== zgc:153704 Lipocalin-like precursor, Danio rerio ==

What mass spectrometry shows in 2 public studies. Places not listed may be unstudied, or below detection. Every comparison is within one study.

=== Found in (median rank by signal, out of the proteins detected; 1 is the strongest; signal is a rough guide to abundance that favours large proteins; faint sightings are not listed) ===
- eye: #1000 of 2700 (1 study)

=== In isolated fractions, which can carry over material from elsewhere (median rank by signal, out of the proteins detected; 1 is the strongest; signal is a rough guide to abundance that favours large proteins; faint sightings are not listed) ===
- lens, nucleus: #240 of 1500 (1 study)
- lens, cortex: #410 of 1600 (1 study)